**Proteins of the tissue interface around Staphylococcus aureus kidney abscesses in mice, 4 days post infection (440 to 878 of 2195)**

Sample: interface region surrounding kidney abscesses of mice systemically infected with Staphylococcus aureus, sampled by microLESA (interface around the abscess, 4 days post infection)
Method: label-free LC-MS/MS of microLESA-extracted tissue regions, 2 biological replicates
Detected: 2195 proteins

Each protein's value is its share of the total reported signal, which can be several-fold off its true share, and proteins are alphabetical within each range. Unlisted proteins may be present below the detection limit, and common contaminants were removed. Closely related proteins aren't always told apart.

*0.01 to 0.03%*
A2m, Alpha-2-macroglobulin-P
Aadat, Kynurenine/alpha-aminoadipate aminotransferase, mitochondrial
Aak1, AP2-associated protein kinase 1
Abcf1, ATP-binding cassette sub-family F member 1
Acaa1a, 3-ketoacyl-CoA thiolase A, peroxisomal
Acadvl, Very long-chain specific acyl-CoA dehydrogenase, mitochondrial
Acin1, Apoptotic chromatin condensation inducer in the nucleus
Aco1, Cytoplasmic aconitate hydratase
Acot1, Acyl-coenzyme A thioesterase 1
Actr2, Actin-related protein 2
Add1, Alpha-adducin
adh, Alcohol dehydrogenase from Staphylococcus aureus
Ahcyl2, Putative adenosylhomocysteinase 3
ahpC, Alkyl hydroperoxide reductase C from Staphylococcus aureus
Ahsg, Alpha-2-HS-glycoprotein
Aifm1, Apoptosis-inducing factor 1, mitochondrial
Ak2, Adenylate kinase 2, mitochondrial
Ak3, GTP:AMP phosphotransferase AK3, mitochondrial
Akap12, A-kinase anchor protein 12
Aldh1a2, Retinal dehydrogenase 2
Aldh7a1, Alpha-aminoadipic semialdehyde dehydrogenase
Ank3, Ankyrin-3
Anpep, Aminopeptidase N
Anxa11, Annexin A11
Apex1, DNA repair nuclease/redox regulator APEX1
Apoa2, Apolipoprotein A-II
Apoo, MICOS complex subunit Mic26
Arhgap1, Rho GTPase-activating protein 1
Arpc2, Actin-related protein 2/3 complex subunit 2
Atic, Bifunctional purine biosynthesis protein ATIC
Atp2a2, Sarcoplasmic/endoplasmic reticulum calcium ATPase 2
Atp2b4, Plasma membrane calcium-transporting ATPase 4
Atp5if1, ATPase inhibitor, mitochondrial
Atp5mg, ATP synthase F(0) complex subunit g, mitochondrial
Atp6v1g3, V-type proton ATPase subunit G 3
Basp1, Brain acid soluble protein 1
Bgn, Biglycan
Blvrb, Flavin reductase (NADPH)
Bsg, Basigin
C1qbp, Complement component 1 Q subcomponent-binding protein, mitochondrial
Calb1, Calbindin
Cand1, Cullin-associated NEDD8-dissociated protein 1
Capn1, Calpain-1 catalytic subunit
Caprin1, Caprin-1
Capzb, F-actin-capping protein subunit beta
Cast, Calpastatin
Cavin1, Caveolae-associated protein 1
Cct2, T-complex protein 1 subunit beta
Cct3, T-complex protein 1 subunit gamma
Cct6a, T-complex protein 1 subunit zeta
Cct7, T-complex protein 1 subunit eta
Cct8, T-complex protein 1 subunit theta
Cd2ap, CD2-associated protein
Cdc37, Hsp90 co-chaperone Cdc37
Cdc42, Cell division control protein 42 homolog
Cdh16, Cadherin-16
Ces1d, Carboxylesterase 1D
Cfdp1, Craniofacial development protein 1
Cfh, Complement factor H
Chd4, Chromodomain-helicase-DNA-binding protein 4
Clic4, Chloride intracellular channel protein 4
Clint1, Clathrin interactor 1
Clta, Clathrin light chain A
Clybl, Citramalyl-CoA lyase, mitochondrial
Cnn2, Calponin-2
Cnpy2, Protein canopy homolog 2
Col18a1, Collagen alpha-1(XVIII) chain
Col1a1, Collagen alpha-1(I) chain
Col4a2, Collagen alpha-2(IV) chain
Col6a1, Collagen alpha-1(VI) chain
Copb1, Coatomer subunit beta
Coro7, Coronin-7
Cs, Citrate synthase, mitochondrial
Csrp1, Cysteine and glycine-rich protein 1
Cstdc4, Cystatin domain containing 4
Ctnnd1, Catenin delta-1
Cyrib, CYFIP-related Rac1 interactor B
Dars1, Aspartate--tRNA ligase, cytoplasmic
Dbnl, Drebrin-like protein
Dbt, Lipoamide acyltransferase component of branched-chain alpha-keto acid dehydrogenase complex, mitochondrial
Dctn1, Dynactin subunit 1
Ddah1, N(G),N(G)-dimethylarginine dimethylaminohydrolase 1
Ddi2, Protein DDI1 homolog 2
Ddx17, Probable ATP-dependent RNA helicase DDX17
Ddx6, Probable ATP-dependent RNA helicase DDX6
Decr1, 2,4-dienoyl-CoA reductase [(3E)-enoyl-CoA-producing], mitochondrial
Dlst, Dihydrolipoyllysine-residue succinyltransferase component of 2-oxoglutarate dehydrogenase complex, mitochondrial
Dstn, Destrin
Echs1, Enoyl-CoA hydratase, mitochondrial
Eci2, Enoyl-CoA delta isomerase 2
Eef1b, Elongation factor 1-beta
Ehd4, EH domain-containing protein 4
Eif1/Eif1b, Eukaryotic translation initiation factor 1
Eif2s2, Eukaryotic translation initiation factor 2 subunit 2
Eif2s3x/Eif2s3y, Eukaryotic translation initiation factor 2 subunit 3, X-linked
Eif3c, Eukaryotic translation initiation factor 3 subunit C
Eif3g, Eukaryotic translation initiation factor 3 subunit G
Eif3j1/Eif3j2, Eukaryotic translation initiation factor 3 subunit J-A
Eif4g1, Eukaryotic translation initiation factor 4 gamma 1
Eif5b, Eukaryotic translation initiation factor 5B
Elavl1, ELAV-like protein 1
Emilin1, EMILIN-1
Epb41l2, Band 4.1-like protein 2
Epb41l3, Band 4.1-like protein 3
Ephx2, Bifunctional epoxide hydrolase 2
Eprs1, Bifunctional glutamate/proline--tRNA ligase
Erh, Enhancer of rudimentary homolog
Erlin2, Erlin-2
Etfa, Electron transfer flavoprotein subunit alpha, mitochondrial
Etfdh, Electron transfer flavoprotein-ubiquinone oxidoreductase, mitochondrial
Ewsr1, RNA-binding protein EWS
Fabp5, Fatty acid-binding protein 5
Fah, Fumarylacetoacetase
FAM120A, Constitutive coactivator of PPAR-gamma-like protein 1
Fbn1, Fibrillin-1
Fetub, Fetuin-B
Fkbp4, Peptidyl-prolyl cis-trans isomerase FKBP4
Flii, Protein flightless-1 homolog
Fubp1, Far upstream element-binding protein 1
Ganab, Neutral alpha-glucosidase AB
gapC, Glyceraldehyde-3-phosphate dehydrogenase from Staphylococcus aureus
Gars1, Glycine--tRNA ligase
Gimap4, GTPase IMAP family member 4
Gipc2, PDZ domain-containing protein GIPC2
Gk, Glycerol kinase
Gnai2, Guanine nucleotide-binding protein G(i) subunit alpha-2
Gnb1, Guanine nucleotide-binding protein G(I)/G(S)/G(T) subunit beta-1
Gnb2/Gnb4, Guanine nucleotide-binding protein G(I)/G(S)/G(T) subunit beta-2
Got1, Aspartate aminotransferase, cytoplasmic
Grhpr, Glyoxylate reductase/hydroxypyruvate reductase
Gsta1/Gsta2, Glutathione S-transferase A1
H2-D1/H2-L, H-2 class I histocompatibility antigen, D-B alpha chain
H6pd, GDH/6PGL endoplasmic bifunctional protein
Hadha, Trifunctional enzyme subunit alpha, mitochondrial
Hadhb, Trifunctional enzyme subunit beta, mitochondrial
Hars1, Histidine--tRNA ligase, cytoplasmic
Hmga1, High mobility group protein HMG-I/HMG-Y
Hmgn1, Non-histone chromosomal protein HMG-14
Hmgn2, Non-histone chromosomal protein HMG-17
Hmox1, Heme oxygenase 1
Hnrnpa0, Heterogeneous nuclear ribonucleoprotein A0
Hnrnpab, Heterogeneous nuclear ribonucleoprotein A/B
Hnrnpd, Heterogeneous nuclear ribonucleoprotein D0
Hnrnpl, Heterogeneous nuclear ribonucleoprotein L
Hp1bp3, Heterochromatin protein 1-binding protein 3
Hrg, Histidine-rich glycoprotein
Hspa1b/Hspa1a, Heat shock 70 kDa protein 1B
Hsph1, Heat shock protein 105 kDa
Igfbp7, Insulin-like growth factor-binding protein 7
Iigp1, Interferon-inducible GTPase 1
Itgb2, Integrin beta-2
Itih3, Inter-alpha-trypsin inhibitor heavy chain H3
Ivd, Isovaleryl-CoA dehydrogenase, mitochondrial
Kng1, Kininogen-1
Kng2, Kininogen 2
Kpnb1, Importin subunit beta-1
Krt7, Keratin, type II cytoskeletal 7
Lcn2, Neutrophil gelatinase-associated lipocalin
Lgals3, Galectin-3
Lman1, Protein ERGIC-53
Lmnb2, Lamin-B2
Lonp1, Lon protease homolog, mitochondrial
Lrpprc, Leucine-rich PPR motif-containing protein, mitochondrial
Lum, Lumican
Macf1, Microtubule-actin cross-linking factor 1, isoforms 1/2/3/4
Map2k1, Dual specificity mitogen-activated protein kinase kinase 1
Mapk3, Mitogen-activated protein kinase 3
Mapre1, Microtubule-associated protein RP/EB family member 1
Mapt, Microtubule-associated protein tau
Matr3, Matrin-3
Mecp2, Methyl-CpG-binding protein 2
Mmp9, Matrix metalloproteinase-9
Mug1/Mug2, Murinoglobulin-1
Myh14, Myosin-14
Mylk, Myosin light chain kinase, smooth muscle
Myof, Myoferlin
Naca, Nascent polypeptide-associated complex subunit alpha
Nap1l1, Nucleosome assembly protein 1-like 1
Nap1l4, Nucleosome assembly protein 1-like 4
Ncf1, Neutrophil cytosol factor 1
Ndufa7, NADH dehydrogenase [ubiquinone] 1 alpha subcomplex subunit 7
Ndufa8, NADH dehydrogenase [ubiquinone] 1 alpha subcomplex subunit 8
Ndufb7, NADH dehydrogenase [ubiquinone] 1 beta subcomplex subunit 7
Ndufs1, NADH-ubiquinone oxidoreductase 75 kDa subunit, mitochondrial
Ndufv2, NADH dehydrogenase [ubiquinone] flavoprotein 2, mitochondrial
Nedd8, Ubiquitin-like protein NEDD8
Nes, Nestin
Nid1, Nidogen-1
Nisch, Nischarin
Npm1, Nucleophosmin
Nsf, Vesicle-fusing ATPase
Nucks1, Nuclear ubiquitous casein and cyclin-dependent kinase substrate 1
Numa1, Nuclear mitotic apparatus protein 1
Oat, Ornithine aminotransferase, mitochondrial
Ogdh, 2-oxoglutarate dehydrogenase complex component E1
Orm2, Alpha-1-acid glycoprotein 2
Oxct1, Succinyl-CoA:3-ketoacid coenzyme A transferase 1, mitochondrial
Pa2g4, Proliferation-associated protein 2G4
Pacsin2, Protein kinase C and casein kinase substrate in neurons protein 2
Pafah1b1, Platelet-activating factor acetylhydrolase IB subunit beta
Pakap, PALM2-AKAP2 fusion protein
Pawr, PRKC apoptosis WT1 regulator protein
Pbld1, Phenazine biosynthesis-like domain-containing protein 1
Pccb, Propionyl-CoA carboxylase beta chain, mitochondrial
Pcna, Proliferating cell nuclear antigen
Pcnp, PEST proteolytic signal-containing nuclear protein
Pdcd5, Programmed cell death protein 5
Pdhb, Pyruvate dehydrogenase E1 component subunit beta, mitochondrial
Pdxk, Pyridoxal kinase
Pdzd8, PDZ domain-containing protein 8
Pecr, Peroxisomal trans-2-enoyl-CoA reductase
Pgam2, Phosphoglycerate mutase 2
Pgm1, Phosphoglucomutase-1
Phb1, Prohibitin 1
Phgdh, D-3-phosphoglycerate dehydrogenase
Pls3, Plastin-3
Ppid, Peptidyl-prolyl cis-trans isomerase D
Ppp1cc, Serine/threonine-protein phosphatase PP1-gamma catalytic subunit
Ppp1r12a, Protein phosphatase 1 regulatory subunit 12A
Ppp1r9b, Neurabin-2
Ppp2r1a, Serine/threonine-protein phosphatase 2A 65 kDa regulatory subunit A alpha isoform
Prdx3, Thioredoxin-dependent peroxide reductase, mitochondrial
Prpf19, Pre-mRNA-processing factor 19
Psmc1, 26S proteasome regulatory subunit 4
Psmc2, 26S proteasome regulatory subunit 7
Psmd11, 26S proteasome non-ATPase regulatory subunit 11
Psmd12, 26S proteasome non-ATPase regulatory subunit 12
Psmd3, 26S proteasome non-ATPase regulatory subunit 3
Psmd6, 26S proteasome non-ATPase regulatory subunit 6
Psmd7, 26S proteasome non-ATPase regulatory subunit 7
Psme2, Proteasome activator complex subunit 2
Purb, Transcriptional regulator protein Pur-beta
Qdpr, Dihydropteridine reductase
Rab10, Ras-related protein Rab-10
Rab11fip5, Rab11 family-interacting protein 5
Rab1a, Ras-related protein Rab-1A
Rab2a/Rab2b, Ras-related protein Rab-2A
Rab5c, Ras-related protein Rab-5C
Rab6a, Ras-related protein Rab-6A
Raly, RNA-binding protein Raly
Ranbp1, Ran-specific GTPase-activating protein
Rars1, Arginine--tRNA ligase, cytoplasmic
Rbm39, RNA-binding protein 39
Reep5, Receptor expression-enhancing protein
Rpl10a, Large ribosomal subunit protein uL1
Rpl12, Large ribosomal subunit protein uL11
Rpl18a, Large ribosomal subunit protein eL20
Rpl24, Large ribosomal subunit protein eL24
Rpl28, Large ribosomal subunit protein eL28
Rpl35, Large ribosomal subunit protein uL29
Rpl9, Large ribosomal subunit protein uL6
Rpn2, Dolichyl-diphosphooligosaccharide--protein glycosyltransferase subunit 2
Rps10, Small ribosomal subunit protein eS10
Rps15, Small ribosomal subunit protein uS19
Rps2, Small ribosomal subunit protein uS5
Rps21, Small ribosomal subunit protein eS21
Rps26, Small ribosomal subunit protein eS26
Rps4x, Small ribosomal subunit protein eS4
Rps5, Small ribosomal subunit protein uS7
Rps9, Small ribosomal subunit protein uS4
S100a8, Protein S100-A8
Samhd1, Deoxynucleoside triphosphate triphosphohydrolase SAMHD1
Sardh, Sarcosine dehydrogenase, mitochondrial
Sdc4, Syndecan-4
Sdcbp, Syntenin-1
Sec22b, Vesicle-trafficking protein SEC22b
Selenbp1/Selenbp2, Methanethiol oxidase
Septin11, Septin-11
Septin9, Septin-9
Serpina1d, Alpha-1-antitrypsin 1-4
Serpinb1a, Leukocyte elastase inhibitor A
Serpinf2, Alpha-2-antiplasmin
Sf1, Splicing factor 1
Sf3a1, Splicing factor 3A subunit 1
Sf3b2, Splicing factor 3B subunit 2
Shmt2, Serine hydroxymethyltransferase, mitochondrial
Slc12a1, Solute carrier family 12 member 1
Slc25a3, Solute carrier family 25 member 3
Slc4a4, Electrogenic sodium bicarbonate cotransporter 1
Slk, STE20-like serine/threonine-protein kinase
Snrnp70, U1 small nuclear ribonucleoprotein 70 kDa
Snx1, Sorting nexin-1
Snx2, Sorting nexin-2
Snx3, Sorting nexin-3
Snx6, Sorting nexin-6
Son, Protein SON
Sorbs1, Sorbin and SH3 domain-containing protein 1
Spata13, Spermatogenesis-associated protein 13
Srsf4, Serine/arginine-rich splicing factor 4
Srsf6, Serine/arginine-rich splicing factor 6
Ssb, Lupus La protein homolog
Stx7, Syntaxin-7
Sult1d1, Sulfotransferase 1 family member D1
Sun2, SUN domain-containing protein 2
Tardbp, TAR DNA-binding protein 43
Tax1bp3, Tax1-binding protein 3
Tcp1, T-complex protein 1 subunit alpha
Tfam, Transcription factor A, mitochondrial
Tgfbi, Transforming growth factor-beta-induced protein ig-h3
Thrap3, Thyroid hormone receptor-associated protein 3
Tinag, Tubulointerstitial nephritis antigen-like
Tjp1, Tight junction protein 1
Tmed9, Transmembrane emp24 domain-containing protein 9
Top1, DNA topoisomerase 1
Tpt1, Translationally-controlled tumor protein
Trim28, Transcription intermediary factor 1-beta
Tsc22d1, TSC22 domain family protein 1
tuf, Elongation factor Tu from Staphylococcus aureus
Twf1, Twinfilin-1
Txn, Thioredoxin
Ube2n, Ubiquitin-conjugating enzyme E2 N
Ugdh, UDP-glucose 6-dehydrogenase
Ugt1a7, UDP-glucuronosyltransferase 1A7
Uqcrfs1, Cytochrome b-c1 complex subunit Rieske, mitochondrial
Uso1, General vesicular transport factor p115
Usp5, Ubiquitin carboxyl-terminal hydrolase 5
Vamp8, Vesicle-associated membrane protein 8
Vapb, Vesicle-associated membrane protein-associated protein B
Vat1, Synaptic vesicle membrane protein VAT-1 homolog
Vcam1, Vascular cell adhesion protein 1
Vps35, Vacuolar protein sorting-associated protein 35
Vtn, Vitronectin
Vwa5a, von Willebrand factor A domain-containing protein 5A
Wdr1, WD repeat-containing protein 1
Ybx3, Y-box-binding protein 3
Zyx, Zyxin

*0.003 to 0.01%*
Aass, Alpha-aminoadipic semialdehyde synthase, mitochondrial
Abcg2, Broad substrate specificity ATP-binding cassette transporter ABCG2
Acads, Short-chain specific acyl-CoA dehydrogenase, mitochondrial
Anxa7, Annexin A7
Ap2a2, AP-2 complex subunit alpha-2
Ap2m1, AP-2 complex subunit mu
Arf3/Arf1/Arf2, ADP-ribosylation factor 3
Asl, Argininosuccinate lyase
Atox1, Copper transport protein ATOX1
Atp5mk, ATP synthase F(0) complex subunit k, mitochondrial
Atp6v1c1, V-type proton ATPase subunit C 1
Bin2, Bridging integrator 2
Bphl, Serine hydrolase BPHL
C4b, Complement C4-B
Casp3, Caspase-3
Cd44, CD44 antigen
Cenpv, Centromere protein V
Ces1c, Carboxylesterase 1C
Cisd1, CDGSH iron-sulfur domain-containing protein 1
Ckb, Creatine kinase B-type
Cnpy3, Protein canopy homolog 3
Copb2, Coatomer subunit beta'
Cops4, COP9 signalosome complex subunit 4
Cpne3, Copine-3
Ctnnb1, Catenin beta-1
Ctsz, Cathepsin Z
Cyc1, Cytochrome c1, heme protein, mitochondrial
Cycs, Cytochrome c, somatic
Dcps, m7GpppX diphosphatase
Ddx19a, ATP-dependent RNA helicase DDX19A
Ddx39b, Spliceosome RNA helicase Ddx39b
Dhrs4, Dehydrogenase/reductase SDR family member 4
Dhx15, ATP-dependent RNA helicase DHX15
Dlat, Dihydrolipoyllysine-residue acetyltransferase component of pyruvate dehydrogenase complex, mitochondrial
Dnajc8, DnaJ homolog subfamily C member 8
Dpysl3, Dihydropyrimidinase-like 3
Eea1, Early endosome antigen 1
Ehd1, EH domain-containing protein 1
Eif1ax/Eif1a, Eukaryotic translation initiation factor 1A, X-chromosomal
Eif2s1, Eukaryotic translation initiation factor 2 subunit 1
Eif3h, Eukaryotic translation initiation factor 3 subunit H
Eif3i, Eukaryotic translation initiation factor 3 subunit I
emp, Extracellular matrix protein-binding protein emp from Staphylococcus aureus
Enpep, Glutamyl aminopeptidase
Epb41, Protein 4.1
Fabp4, Fatty acid-binding protein, adipocyte
Fkbp3, Peptidyl-prolyl cis-trans isomerase FKBP3
Flot2, Flotillin-2
Fxyd2, Sodium/potassium-transporting ATPase subunit gamma
G3bp2, Ras GTPase-activating protein-binding protein 2
Gbp5, Guanylate-binding protein 5
Gc, Vitamin D-binding protein
Gcdh, Glutaryl-CoA dehydrogenase, mitochondrial
Gpx3, Glutathione peroxidase 3
Gsr, Glutathione reductase, mitochondrial
Gstz1, Maleylacetoacetate isomerase
Hmgb3, High mobility group protein B3
Icam1, Intercellular adhesion molecule 1
Itgam, Integrin alpha-M
Lamc1, Laminin subunit gamma-1
Ldhd, Probable D-lactate dehydrogenase, mitochondrial
Lima1, LIM domain and actin-binding protein 1
Lyz2, Lysozyme C-2
Mep1b, Meprin A subunit beta
Mlec, Malectin
Mmut, Methylmalonyl-CoA mutase, mitochondrial
Mybbp1a, Myb-binding protein 1A
Myo18a, Unconventional myosin-XVIIIa
Myo6, Unconventional myosin-VI
Ndufa4, Cytochrome c oxidase subunit NDUFA4
Ndufb10, NADH dehydrogenase [ubiquinone] 1 beta subcomplex subunit 10
Nid2, Nidogen-2
Nono, Non-POU domain-containing octamer-binding protein
Nucb2, Nucleobindin-2
Nudc, Nuclear migration protein nudC
Pcbp1, Poly(rC)-binding protein 1
Pdzk1ip1, PDZK1-interacting protein 1
Pnp, Purine nucleoside phosphorylase
Poldip3, Polymerase delta-interacting protein 3
Ppa2, Inorganic pyrophosphatase 2, mitochondrial
Prrc2c, Protein PRRC2C
Psma5, Proteasome subunit alpha type-5
Psmc5, 26S proteasome regulatory subunit 8
Qki, KH domain-containing RNA-binding protein QKI
Ralb, Ras-related protein Ral-B
Rbbp4, Histone-binding protein RBBP4
Rpl14, Large ribosomal subunit protein eL14
Rps23, Small ribosomal subunit protein uS12
Rps7, Small ribosomal subunit protein eS7
Ruvbl2, RuvB-like 2
S100a10, Protein S100-A10
Scin, Scinderin
Septin7, Septin-7
Serpinb9, Leukocyte elastase inhibitor
Sf3b3, Splicing factor 3B subunit 3
Sfxn1, Sideroflexin-1
Sh3bgrl, Adapter Sh3bgrl
Sh3bgrl3, SH3 domain-binding glutamic acid-rich-like protein 3
Slc4a1, Band 3 anion transport protein
Smarca5, SWI/SNF-related matrix-associated actin-dependent regulator of chromatin subfamily A member 5
Smc3, Structural maintenance of chromosomes protein 3
Sptb, Spectrin beta chain
Srsf7, Serine/arginine-rich splicing factor 7
Synpo, Synaptopodin
Tapbp, Tapasin
Tcea1, Transcription elongation factor A protein 1
Tmem43, Transmembrane protein 43
Tns1, Tensin-1
Tpd52l2, Tumor protein D54
Trap1, Heat shock protein 75 kDa, mitochondrial
Ugp2, UTP--glucose-1-phosphate uridylyltransferase
Vasp, Vasodilator-stimulated phosphoprotein
Vdac2, Non-selective voltage-gated ion channel VDAC2